Protein content of top-14-depleted human plasma after incubation in bare or polymer-coated glass vials (rows 1–215 of 647)

Citrate-anticoagulated platelet-poor plasma from healthy donors was incubated for 30 minutes in glass vials that were either bare or coated with a polymer carrying sheltered positive charges. The coating was designed to resist contact activation, the clotting pathway started when factor XII meets a foreign surface. After incubation, the fourteen most abundant plasma proteins were removed with an immunodepletion column to reveal less abundant ones. Samples from both surface conditions are combined here.

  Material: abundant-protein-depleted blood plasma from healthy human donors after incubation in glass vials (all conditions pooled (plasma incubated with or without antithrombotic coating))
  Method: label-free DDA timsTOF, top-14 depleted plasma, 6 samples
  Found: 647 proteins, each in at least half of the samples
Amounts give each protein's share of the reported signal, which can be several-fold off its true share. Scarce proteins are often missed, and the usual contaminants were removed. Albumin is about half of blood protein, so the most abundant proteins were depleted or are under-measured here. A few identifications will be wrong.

symbol	name	share (%)
C3	Complement C3	12
ALB	Albumin	7.7
APOA1	Apolipoprotein A-I	6.6
APOB	Apolipoprotein B-100	5.4
HPX	Hemopexin	4.4
C4A	Complement C4-A	4.1
ITIH2	Inter-alpha-trypsin inhibitor heavy chain H2	3.1
AHSG	Alpha-2-HS-glycoprotein	2.6
GC	Gc-globulin	2.5
PLG	Plasminogen	2.5
CP	Ceruloplasmin	2.3
ITIH4	Inter-alpha-trypsin inhibitor heavy chain H4	2.2
ITIH1	Inter-alpha-trypsin inhibitor heavy chain H1	2
CFH	Complement factor H	2
SERPINC1	Antithrombin-III	1.9
APOA4	Apolipoprotein A-IV	1.8
FN1	Fibronectin	1.8
KNG1	Kininogen-1	1.6
SERPING1	Plasma protease C1 inhibitor	1.5
B4E1Z4	C3/C5 convertase	1.4
APOA2	Apolipoprotein A-II	1.4
F2	Prothrombin	1.3
SERPINA3	Alpha-1-antichymotrypsin	1.2
APOH	Beta-2-glycoprotein 1	1.2
VTN	Vitronectin	1.1
GSN	Gelsolin	0.83
A1BG	Alpha-1B-glycoprotein	0.77
HRG	Histidine-rich glycoprotein	0.74
C4BPA	C4b-binding protein alpha chain	0.74
APOE	Apolipoprotein E	0.73
AFM	Afamin	0.7
SERPINF2	Alpha-2-antiplasmin	0.64
SERPIND1	Heparin cofactor 2	0.59
C5	Complement C5	0.58
APOC1	Apolipoprotein C-I	0.55
LPA	Apolipoprotein(a)	0.5
KLKB1	Plasma kallikrein	0.49
AGT	Angiotensinogen	0.46
AZGP1	Zinc-alpha-2-glycoprotein	0.44
C7	Complement component C7	0.43
C1R	Complement subcomponent C1r	0.43
ORM1	Alpha-1-acid glycoprotein 1	0.43
AMBP	Protein AMBP	0.39
CFI	Complement factor I	0.38
TTR	Transthyretin	0.37
CPN1	Carboxypeptidase N catalytic chain	0.33
VWF	von Willebrand factor	0.29
CLU	Clusterin	0.28
IGFALS	Insulin-like growth factor-binding protein complex acid labile subunit	0.27
C1S	Complement C1s subcomponent	0.27
SERPINF1	Pigment epithelium-derived factor	0.27
APOC4-APOC2	Apolipoprotein C-II	0.26
LUM	Lumican	0.26
CPN2	Carboxypeptidase N subunit 2	0.26
ATRN	Attractin	0.25
A2M	Alpha-2-macroglobulin	0.24
APCS	Serum amyloid P-component	0.24
C8A	Complement component C8 alpha chain	0.23
C9	Complement component C9	0.23
F5	Coagulation factor V	0.23
SERPINA4	Kallistatin	0.22
SERPINA6	Corticosteroid-binding globulin	0.2
TNXB	Tenascin-X	0.2
SERPINA1	Alpha-1-antitrypsin	0.19
PROS1	Vitamin K-dependent protein S	0.19
SERPINA7	Thyroxine-binding globulin	0.18
C1QC	Complement C1q subcomponent subunit C	0.18
FGA	Fibrinogen alpha chain	0.18
C6	Complement component C6	0.18
ECM1	Extracellular matrix protein 1	0.18
LRG1	Leucine-rich alpha-2-glycoprotein	0.17
PGLYRP2	N-acetylmuramoyl-L-alanine amidase	0.17
C8B	Complement component C8 beta chain	0.17
C1QB	Complement C1q subcomponent subunit B	0.17
MBL2	Mannose-binding protein C	0.16
PON1	Serum paraoxonase/arylesterase 1	0.15
TF	Serotransferrin	0.15
IGHA1	Immunoglobulin heavy constant alpha 1	0.15
RBP4	Retinol-binding protein	0.15
C1QA	Complement C1q subcomponent subunit A	0.14
APOC3	Apolipoprotein C-III	0.14
IGHG1	Immunoglobulin heavy constant gamma 1	0.13
HP	Haptoglobin	0.13
APOD	Apolipoprotein D	0.12
F10	Coagulation factor X	0.11
F12	Coagulation factor XII	0.1
C4BPB	C4b-binding protein beta chain	0.1
SAA2-SAA4	SAA2-SAA4 readthrough	0.099
C4B_2	C4a anaphylatoxin	0.096
FCN3	Ficolin-3	0.092
C8G	Complement component C8 gamma chain	0.09
ITIH3	Inter-alpha-trypsin inhibitor heavy chain H3	0.082
HABP2	Factor VII-activating protease	0.079
APOM	Apolipoprotein M	0.071
EFEMP2	EGF-containing fibulin-like extracellular matrix protein 2	0.071
FBLN1	Fibulin-1	0.069
FGG	Fibrinogen gamma chain	0.068
CFHR1	Complement factor H-related protein 1	0.068
IGFBP3	Insulin-like growth factor-binding protein 3	0.067
QSOX1	Sulfhydryl oxidase 1	0.063
CFHR5	Complement factor H-related protein 5	0.063
CLEC3B	Tetranectin	0.061
FGB	Fibrinogen beta chain	0.06
SELENOP	Selenoprotein P	0.06
IGHV3-7	Immunoglobulin heavy variable 3-7	0.057
FCGBP	IgGFc-binding protein	0.055
F13A1	Coagulation factor XIII A chain	0.055
GPLD1	Phosphatidylinositol-glycan-specific phospholipase D	0.054
IGHM	Immunoglobulin heavy constant mu	0.044
C2	Complement C2	0.044
CNDP1	Beta-Ala-His dipeptidase	0.043
LGALS3BP	Galectin-3-binding protein	0.042
CPB2	Carboxypeptidase B2	0.042
HGFAC	Hepatocyte growth factor activator serine protease	0.039
GPX3	Glutathione peroxidase 3	0.038
HYOU1	Hypoxia up-regulated protein 1	0.036
CDH5	Cadherin-5	0.036
COL12A1	Collagen alpha-1(XII) chain	0.035
SERPINA10	Protein Z-dependent protease inhibitor	0.034
IGKC	Immunoglobulin kappa constant	0.033
CFP	Properdin	0.033
F13B	Coagulation factor XIII B chain	0.032
CLTC	Clathrin heavy chain 1	0.031
BTD	Biotinidase	0.031
APOL1	Apolipoprotein L1	0.027
CD5L	CD5 antigen-like	0.027
COL3A1	Collagen alpha-1(III) chain	0.026
FCN2	Ficolin-2	0.025
COMP	Cartilage oligomeric matrix protein	0.025
IGHD	Immunoglobulin heavy constant delta	0.025
F9	Coagulation factor IX	0.024
IGF2R	Cation-independent mannose-6-phosphate receptor	0.024
TFRC	Transferrin receptor protein 1	0.024
BCHE	Cholinesterase	0.024
SHBG	Sex hormone-binding globulin	0.024
ACTB	Actin, cytoplasmic 1	0.022
PROZ	Vitamin K-dependent protein Z	0.022
MST1	Hepatocyte growth factor-like protein	0.022
F11	Coagulation factor XI	0.021
TGFBI	Transforming growth factor-beta-induced protein ig-h3	0.02
COLEC11	Collectin-11	0.02
LCP1	Plastin-2	0.02
CD14	Monocyte differentiation antigen CD14	0.02
FETUB	Fetuin-B	0.02
VCL	Vinculin	0.019
ANPEP	Aminopeptidase N	0.019
SVEP1	Sushi, von Willebrand factor type A, EGF and pentraxin domain-containing protein 1	0.019
TALDO1	Transaldolase	0.018
COL6A3	Collagen alpha-3(VI) chain	0.017
GP1BA	Glycoprotein Ib (Platelet), alpha polypeptide	0.017
LTA4H	Leukotriene A-4 hydrolase	0.017
DBH	Dopamine beta-hydroxylase	0.016
PPBP	Platelet basic protein	0.016
MASP1	Mannan-binding lectin serine protease 1	0.016
SIRPA	Tyrosine-protein phosphatase non-receptor type substrate 1	0.015
C1RL	Complement C1r subcomponent-like protein	0.015
ABI3BP	Target of Nesh-SH3	0.015
PRG4	Proteoglycan 4	0.015
CNTN1	Contactin-1	0.014
BLMH	Bleomycin hydrolase	0.014
ANXA2	Annexin	0.014
CD163	Scavenger receptor cysteine-rich type 1 protein M130	0.014
PCYOX1	Prenylcysteine oxidase 1	0.014
LYZ	1,4-beta-N-acetylmuramidase C	0.013
EFEMP1	EGF-containing fibulin-like extracellular matrix protein 1	0.013
DPP4	Dipeptidyl peptidase 4	0.013
HSPG2	Basement membrane-specific heparan sulfate proteoglycan core protein	0.013
CFHR2	Complement factor H-related protein 2	0.013
MSN	Moesin	0.012
IGLC2	Immunoglobulin lambda constant 2	0.012
CFHR4	Complement factor H-related protein 4	0.012
CRISP3	Cysteine-rich secretory protein 3	0.012
GOLM1	Golgi membrane protein 1	0.012
LCAT	Phosphatidylcholine-sterol acyltransferase	0.012
ABHD14A-ACY1	N-acyl-L-amino-acid amidohydrolase	0.012
CAPN1	Calpain-1 catalytic subunit	0.011
TNC	Tenascin	0.011
NCAM1	Neural cell adhesion molecule 1	0.011
S100A9	Protein S100-A9	0.011
CRTAC1	Cartilage acidic protein 1	0.011
OGN	Mimecan	0.01
GGH	Gamma-glutamyl hydrolase	0.01
IGF2	Insulin-like growth factor 2	0.01
LYVE1	Lymphatic vessel endothelial hyaluronic acid receptor 1	0.0097
PROC	Vitamin K-dependent protein C	0.0097
CA1	Carbonic anhydrase 1	0.0097
B2M	Beta-2-microglobulin	0.0096
MASP2	Mannan-binding lectin serine protease 2	0.0095
LRP1	Prolow-density lipoprotein receptor-related protein 1	0.0093
SERPINA5	Plasma serine protease inhibitor	0.0093
PLTP	Phospholipid transfer protein	0.009
CHL1	Neural cell adhesion molecule L1-like protein	0.0089
CLSTN1	Calsyntenin-1	0.0083
ADAMTS13	A disintegrin and metalloproteinase with thrombospondin motifs 13	0.0082
AOC3	Amine oxidase [copper-containing] 3	0.0081
NCAM2	Neural cell adhesion molecule 2	0.0081
HSPA5	Endoplasmic reticulum chaperone BiP	0.0079
HBA1	Hemoglobin subunit alpha	0.0078
IGHA2	Immunoglobulin heavy constant alpha 2	0.0078
IGLL5	Immunoglobulin lambda-like polypeptide 5	0.0077
SPINK5	Serine protease inhibitor Kazal-type 5	0.0075
CTBS	Di-N-acetylchitobiase	0.0074
CDH13	Cadherin-13	0.0072
HBB	Hemoglobin subunit beta	0.0071
CFD	Complement factor D	0.0071
VASN	Vasorin	0.0071
VCAM1	Vascular cell adhesion protein 1	0.0071
CACNA2D1	Voltage-dependent calcium channel subunit alpha-2/delta-1	0.0067
MRC1	Macrophage mannose receptor 1	0.0067
PI16	Peptidase inhibitor 16	0.0066
GLIPR2	Golgi-associated plant pathogenesis-related protein 1	0.0066
IGHV3-15	Immunoglobulin heavy variable 3-15	0.0063
THBS4	Thrombospondin-4	0.0063
NRP1	Neuropilin	0.0061
PEPD	Xaa-Pro dipeptidase	0.0059

Complement C3 leads the list, followed by apolipoproteins, hemopexin, inter-alpha-trypsin inhibitor heavy chains and serine protease inhibitors such as antithrombin-III and C1 inhibitor, as expected once the most abundant proteins are removed. Albumin and apolipoprotein A-I are targets of the depletion yet still rank high, so depletion was incomplete. Contact-system components kininogen-1 and plasma kallikrein are readily detected, along with prothrombin and plasminogen.